Tnnc2, Troponin C, skeletal muscle in Rattus norvegicus

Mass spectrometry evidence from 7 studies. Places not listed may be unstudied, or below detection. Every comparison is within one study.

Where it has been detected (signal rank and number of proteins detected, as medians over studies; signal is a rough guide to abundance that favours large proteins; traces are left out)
skeletal muscle	rank 48 of 3400 (1 study)
lung	rank 120 of 5100 (1 study)
tibialis anterior muscle	rank 73 of 640 (1 study)
plantaris muscle	rank 160 of 1100 (1 study)
cerebrospinal fluid	rank 450 of 990 (1 study)
cochlea	rank 1300 of 2000 (1 study)

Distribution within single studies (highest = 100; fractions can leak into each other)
skeletal muscle 100, testis 28, lung 15, kidney 8

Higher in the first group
1 day of differentiation vs undifferentiated myoblasts, in membrane-enriched fraction of rat L6 myoblast cell line differentiated into myotubes: 3.3x (n=3)
3 days of differentiation vs undifferentiated myoblasts, in membrane-enriched fraction of rat L6 myoblast cell line differentiated into myotubes: 3.4x (n=3)
7-day myotubes vs undifferentiated myoblasts, in membrane-enriched fraction of rat L6 myoblast cell line differentiated into myotubes: 2.1x (n=3)

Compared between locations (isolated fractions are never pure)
defect callus with scaffold vs contralateral bone, diabetic rats, 21 days, in femoral bone tissue of rats: 1.6x higher (n=4)
lung vs kidney, in Rattus norvegicus: 1.8x higher (n=4)
leg muscle vs kidney, in Rattus norvegicus: 14x higher (n=4)
testis vs kidney, in Rattus norvegicus: 3.7x higher (n=4)